**Interferon-gamma for 24 hours versus untreated in human NCI-H1944 lung adenocarcinoma cells with control siRNA [1-242 of 485]**

NCI-H1944 lung adenocarcinoma cells carrying a non-targeting control siRNA were exposed to 10 ng/ml interferon-gamma (IFN-γ) for 24 hours and compared with untreated cells. IFN-γ binds its receptor and activates JAK1/JAK2 and STAT1, which induce IRF1 and a wide set of interferon-stimulated genes. These genes include antiviral GTPases and components of antigen processing.

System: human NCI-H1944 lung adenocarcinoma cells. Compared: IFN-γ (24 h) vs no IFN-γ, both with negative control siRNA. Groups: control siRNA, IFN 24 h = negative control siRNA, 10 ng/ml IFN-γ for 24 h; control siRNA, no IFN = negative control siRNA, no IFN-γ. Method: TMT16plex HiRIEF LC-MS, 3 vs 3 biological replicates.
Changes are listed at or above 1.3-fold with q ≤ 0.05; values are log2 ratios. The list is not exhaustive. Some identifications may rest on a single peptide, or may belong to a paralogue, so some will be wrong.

Of 8939 proteins tested, 235 were higher and 250 lower in “control siRNA, IFN 24 h” than in “control siRNA, no IFN”.

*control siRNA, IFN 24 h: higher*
* GBP7 [Q8N8V2] — +2.8, 3/3 agree
* NEXN [Q0ZGT2] — +2.4, 3/3 agree
* GBP4 [Q96PP9] — +2.3, 3/3 agree
* GBP5 [Q96PP8] — +2.3, 3/3 agree
* IRF1 [P10914] — +2.2, 3/3 agree
* HAPLN3 [Q96S86] — +2.1, 3/3 agree
* CXCL10 [P02778] — +2.0, 3/3 agree
* IDO1 [P14902] — +2.0, 3/3 agree
* UBE2L6 [O14933] — +2.0, 3/3 agree
* TAP1 [Q03518] — +2.0, 3/3 agree
* HLA-E [P13747] — +2.0, 3/3 agree
* GBP1 [P32455] — +1.9, 3/3 agree
* BCL2L14 [Q9BZR8] — +1.9, 3/3 agree
* UBD [O15205] — +1.9, 3/3 agree
* CD74 [P04233] — +1.8, 3/3 agree
* MTTP [P55157] — +1.8, 3/3 agree
* ATF4 [P18848] — +1.8, 3/3 agree
* GBP2 [P32456] — +1.6, 3/3 agree
* TRAFD1 [O14545] — +1.6, 3/3 agree
* TRIM40 [Q6P9F5] — +1.5, 3/3 agree
* APOL3 [O95236] — +1.5, 3/3 agree
* TRIM22 [Q8IYM9] — +1.5, 3/3 agree
* CHRD [Q9H2X0] — +1.5, 3/3 agree
* XAF1 [Q6GPH4] — +1.5, 3/3 agree
* CTSS [P25774] — +1.5, 3/3 agree
* CMPK2 [Q5EBM0] — +1.4, 3/3 agree
* PSMB10 [P40306] — +1.4, 3/3 agree
* WARS1 [P23381] — +1.4, 3/3 agree
* LGALS9 [O00182] — +1.4, 3/3 agree
* VCAM1 [P19320] — +1.4, 3/3 agree
* MX2 [P20592] — +1.3, 3/3 agree
* HLA-F [P30511] — +1.3, 3/3 agree
* GBP3 [Q9H0R5] — +1.3, 3/3 agree
* CLIC2 [O15247] — +1.3, 3/3 agree
* ISG20 [Q96AZ6] — +1.3, 3/3 agree
* EPSTI1 [Q96J88] — +1.3, 3/3 agree
* GIMAP2 [Q9UG22] — +1.3, 3/3 agree
* BATF2 [Q8N1L9] — +1.3, 3/3 agree
* CD38 [P28907] — +1.3, 3/3 agree
* HLA-G [P17693] — +1.2, 3/3 agree
* RNF213 [Q63HN8] — +1.2, 3/3 agree
* NLRC5 [Q86WI3] — +1.2, 3/3 agree
* CD274 [Q9NZQ7] — +1.2, 3/3 agree
* SERPING1 [P05155] — +1.2, 3/3 agree
* TAP2 [Q03519] — +1.2, 3/3 agree
* STAT2 [P52630] — +1.2, 3/3 agree
* OAS2 [P29728] — +1.1, 3/3 agree
* LGALS16 [A8MUM7] — +1.1, 3/3 agree
* APOL2 [Q9BQE5] — +1.1, 3/3 agree
* SAMHD1 [Q9Y3Z3] — +1.1, 3/3 agree
* CASP1 [P29466] — +1.1, 3/3 agree
* LRRK2 [Q5S007] — +1.1, 3/3 agree
* LZTS1 [Q9Y250] — +1.1, 3/3 agree
* GSDMB [Q8TAX9] — +1.1, 3/3 agree
* APOL1 [O14791] — +1.1, 3/3 agree
* SP110 [Q9HB58] — +1.0, 3/3 agree
* PML [P29590] — +1.0, 3/3 agree
* LAP3 [P28838] — +1.0, 3/3 agree
* THEMIS2 [Q5TEJ8] — +1.0, 3/3 agree
* ATF3 [P18847] — +1.0, 3/3 agree
* RIC1 [Q4ADV7] — +1.0, 3/3 agree
* WDR25 [Q64LD2] — +1.0, 3/3 agree
* PIGR [P01833] — +1.0, 3/3 agree
* APOL6 [Q9BWW8] — +1.0, 3/3 agree
* IFIH1 [Q9BYX4] — +1.0, 3/3 agree
* PSMB9 [P28065] — +1.0, 3/3 agree
* IFIT3 [O14879] — +1.0, 3/3 agree
* ICAM1 [P05362] — +0.9, 3/3 agree
* SAMD9L [Q8IVG5] — +0.9, 3/3 agree
* LAMP3 [Q9UQV4] — +0.9, 3/3 agree
* IL32 [P24001] — +0.9, 3/3 agree
* CSF1 [P09603] — +0.9, 3/3 agree
* TLR3 [O15455] — +0.9, 3/3 agree
* BTN3A3 [O00478] — +0.9, 3/3 agree
* SLC15A3 [Q8IY34] — +0.8, 3/3 agree
* CCDC71L [Q8N9Z2] — +0.8, 3/3 agree
* IFI16 [Q16666] — +0.8, 3/3 agree
* XRN1 [Q8IZH2] — +0.8, 3/3 agree
* ANGPTL1 [O95841] — +0.8, 3/3 agree
* BCO1 [Q9HAY6] — +0.8, 3/3 agree
* CYLD [Q9NQC7] — +0.8, 3/3 agree
* IFI44 [Q8TCB0] — +0.8, 3/3 agree
* UBA7 [P41226] — +0.8, 3/3 agree
* IFI44L [Q53G44] — +0.8, 3/3 agree
* DPYD [Q12882] — +0.8, 3/3 agree
* PSMB8 [P28062] — +0.8, 3/3 agree
* JAG1 [P78504] — +0.8, 3/3 agree
* MITD1 [Q8WV92] — +0.8, 3/3 agree
* PARP10 [Q53GL7] — +0.8, 3/3 agree
* RBP1 [P09455] — +0.8, 3/3 agree
* TAPBPL [Q9BX59] — +0.8, 3/3 agree
* HLA-B [P01889] — +0.8, 3/3 agree
* OGFR [Q9NZT2] — +0.8, 3/3 agree
* NUB1 [Q9Y5A7] — +0.8, 3/3 agree
* STAT1 [P42224] — +0.7, 3/3 agree
* HELB [Q8NG08] — +0.7, 3/3 agree
* SP100 [P23497] — +0.7, 3/3 agree
* MSX2 [P35548] — +0.7, 3/3 agree
* HLA-A [P04439] — +0.7, 3/3 agree
* GABARAPL1 [Q9H0R8] — +0.7, 3/3 agree
* SDS [P20132] — +0.7, 3/3 agree
* MX1 [P20591] — +0.7, 3/3 agree
* SP140L [Q9H930] — +0.7, 3/3 agree
* RIGI [O95786] — +0.7, 3/3 agree
* ALPK1 [Q96QP1] — +0.7, 3/3 agree
* BTN3A2 [P78410] — +0.7, 3/3 agree
* TRIM21 [P19474] — +0.7, 3/3 agree
* SLC2A3 [P11169] — +0.7, 3/3 agree
* FYB1 [O15117] — +0.7, 3/3 agree
* TRANK1 [O15050] — +0.7, 3/3 agree
* OPTN [Q96CV9] — +0.7, 3/3 agree
* CASP7 [P55210] — +0.7, 3/3 agree
* CEACAM1 [P13688] — +0.7, 3/3 agree
* PARP14 [Q460N5] — +0.7, 3/3 agree
* RHBDF2 [Q6PJF5] — +0.7, 3/3 agree
* MEFV [O15553] — +0.7, 3/3 agree
* ZEB1 [P37275] — +0.7, 3/3 agree
* B2M [P61769] — +0.7, 3/3 agree
* ETV6 [P41212] — +0.7, 3/3 agree
* ZNF200 [P98182] — +0.7, 3/3 agree
* PSTPIP2 [Q9H939] — +0.6, 3/3 agree

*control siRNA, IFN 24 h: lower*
* ODC1 [P11926] — -1.9, 3/3 agree
* LRG1 [P02750] — -1.5, 3/3 agree
* ZFAND5 [O76080] — -1.4, 3/3 agree
* VWA1 [Q6PCB0] — -1.4, 3/3 agree
* FGFBP1 [Q14512] — -1.3, 3/3 agree
* LBP [P18428] — -1.2, 3/3 agree
* PRELID1 [Q9Y255] — -1.1, 3/3 agree
* FSTL1 [Q12841] — -1.1, 3/3 agree
* HERPUD1 [Q15011] — -1.1, 3/3 agree
* GJB1 [P08034] — -1.1, 3/3 agree
* FGFR1 [P11362] — -1.0, 3/3 agree
* SCEL [O95171] — -1.0, 3/3 agree
* FAM83A [Q86UY5] — -1.0, 3/3 agree
* CPA6 [Q8N4T0] — -1.0, 3/3 agree
* IFNAR1 [P17181] — -1.0, 3/3 agree
* CYP26B1 [Q9NR63] — -0.9, 3/3 agree
* IGFBP3 [P17936] — -0.9, 3/3 agree
* MAGEA12 [P43365] — -0.9, 3/3 agree
* SDC4 [P31431] — -0.9, 3/3 agree
* MRFAP1L1 [Q96HT8] — -0.9, 3/3 agree
* NPDC1 [Q9NQX5] — -0.9, 3/3 agree
* LCN2 [P80188] — -0.8, 3/3 agree
* SLC16A5 [O15375] — -0.8, 3/3 agree
* BHLHE40 [O14503] — -0.8, 3/3 agree
* TIMP3 [P35625] — -0.8, 3/3 agree
* FAM81A [Q8TBF8] — -0.8, 3/3 agree
* AXL [P30530] — -0.8, 3/3 agree
* ADAM12 [O43184] — -0.8, 3/3 agree
* SMTN [P53814] — -0.8, 3/3 agree
* CLRN3 [Q8NCR9] — -0.8, 3/3 agree
* MAGED1 [Q9Y5V3] — -0.8, 3/3 agree
* UBE2C [O00762] — -0.8, 3/3 agree
* ALKBH7 [Q9BT30] — -0.8, 3/3 agree
* DACT2 [Q5SW24] — -0.8, 3/3 agree
* NIN [Q8N4C6] — -0.8, 3/3 agree
* G2E3 [Q7L622] — -0.8, 3/3 agree
* AOX1 [Q06278] — -0.8, 3/3 agree
* OLFM1 [Q99784] — -0.8, 3/3 agree
* HYLS1 [Q96M11] — -0.8, 3/3 agree
* CCDC168 [Q8NDH2] — -0.8, 3/3 agree
* IL6R [P08887] — -0.8, 3/3 agree
* CDKN1A [P38936] — -0.8, 3/3 agree
* RNF167 [Q9H6Y7] — -0.8, 3/3 agree
* CDCA7 [Q9BWT1] — -0.7, 3/3 agree
* SPON1 [Q9HCB6] — -0.7, 3/3 agree
* RAB38 [P57729] — -0.7, 3/3 agree
* PJA2 [O43164] — -0.7, 3/3 agree
* INAVA [Q3KP66] — -0.7, 3/3 agree
* TC2N [Q8N9U0] — -0.7, 3/3 agree
* TNFRSF10D [Q9UBN6] — -0.7, 3/3 agree
* TIMP2 [P16035] — -0.7, 3/3 agree
* TNS2 [Q63HR2] — -0.7, 3/3 agree
* MUC5AC [P98088] — -0.7, 3/3 agree
* SIVA1 [O15304] — -0.7, 3/3 agree
* MANSC1 [Q9H8J5] — -0.7, 3/3 agree
* CYREN [Q9BWK5] — -0.7, 3/3 agree
* C1orf43 [Q9BWL3] — -0.7, 3/3 agree
* CIBAR1 [A1XBS5] — -0.7, 3/3 agree
* FGL1 [Q08830] — -0.7, 3/3 agree
* ASXL1 [Q8IXJ9] — -0.7, 3/3 agree
* OAT [P04181] — -0.7, 3/3 agree
* ADGRG6 [Q86SQ4] — -0.7, 3/3 agree
* CYBA [P13498] — -0.7, 3/3 agree
* LAMB3 [Q13751] — -0.7, 3/3 agree
* SDC1 [P18827] — -0.7, 3/3 agree
* CDC20 [Q12834] — -0.6, 3/3 agree
* PNRC1 [Q12796] — -0.6, 3/3 agree
* CFD [P00746] — -0.6, 3/3 agree
* SKI [P12755] — -0.6, 3/3 agree
* MARCHF7 [Q9H992] — -0.6, 3/3 agree
* ZNF395 [Q9H8N7] — -0.6, 3/3 agree
* CCN1 [O00622] — -0.6, 3/3 agree
* C14orf119 [Q9NWQ9] — -0.6, 3/3 agree
* SPINT1 [O43278] — -0.6, 3/3 agree
* EHD2 [Q9NZN4] — -0.6, 3/3 agree
* LRRC75A [Q8NAA5] — -0.6, 3/3 agree
* ANTXR2 [P58335] — -0.6, 3/3 agree
* MCTP1 [Q6DN14] — -0.6, 3/3 agree
* CHCHD10 [Q8WYQ3] — -0.6, 3/3 agree
* SREBF2 [Q12772] — -0.6, 3/3 agree
* CCND3 [P30281] — -0.6, 3/3 agree
* MMP15 [P51511] — -0.6, 3/3 agree
* MFSD5 [Q6N075] — -0.6, 3/3 agree
* PAQR7 [Q86WK9] — -0.6, 3/3 agree
* DEPDC1B [Q8WUY9] — -0.6, 3/3 agree
* AGT [P01019] — -0.6, 3/3 agree
* SPA17 [Q15506] — -0.6, 3/3 agree
* MUC5B [Q9HC84] — -0.6, 3/3 agree
* CHST15 [Q7LFX5] — -0.6, 3/3 agree
* CTNNAL1 [Q9UBT7] — -0.6, 3/3 agree
* LAMC2 [Q13753] — -0.6, 3/3 agree
* AMD1 [P17707] — -0.6, 3/3 agree
* C4orf46 [Q504U0] — -0.6, 3/3 agree
* TMBIM6 [P55061] — -0.6, 3/3 agree
* HMOX1 [P09601] — -0.6, 3/3 agree
* FGFRL1 [Q8N441] — -0.6, 3/3 agree
* FBXO5 [Q9UKT4] — -0.6, 3/3 agree
* TMC6 [Q7Z403] — -0.6, 3/3 agree
* DDR1 [Q08345] — -0.6, 3/3 agree
* TTLL4 [Q14679] — -0.6, 3/3 agree
* F2RL1 [P55085] — -0.6, 3/3 agree
* HPS3 [Q969F9] — -0.6, 3/3 agree
* USP1 [O94782] — -0.6, 3/3 agree
* TCEAL9 [Q9UHQ7] — -0.6, 3/3 agree
* NCF2 [P19878] — -0.6, 3/3 agree
* BBLN [Q9BUW7] — -0.6, 3/3 agree
* IRAK3 [Q9Y616] — -0.6, 3/3 agree
* AKIRIN2 [Q53H80] — -0.6, 3/3 agree
* PRSS23 [O95084] — -0.6, 3/3 agree
* SDCBP2 [Q9H190] — -0.6, 3/3 agree
* SMIM26 [A0A096LP01] — -0.6, 3/3 agree
* MCOLN1 [Q9GZU1] — -0.6, 3/3 agree
* SGK2 [Q9HBY8] — -0.6, 3/3 agree
* ANGPTL4 [Q9BY76] — -0.6, 3/3 agree
* SERF2 [P84101] — -0.6, 3/3 agree
* KHNYN [O15037] — -0.6, 3/3 agree
* ABCB6 [Q9NP58] — -0.5, 3/3 agree
* BBS4 [Q96RK4] — -0.5, 3/3 agree
* MARCHF6 [O60337] — -0.5, 3/3 agree
* GDF15 [Q99988] — -0.5, 3/3 agree
* GPSM2 [P81274] — -0.5, 3/3 agree

The increases include typical interferon-gamma targets: guanylate-binding proteins, IRF1, IDO1, CXCL10, the peptide transporter TAP1, HLA-E and the class II chaperone CD74. Ornithine decarboxylase (ODC1) is the strongest decrease.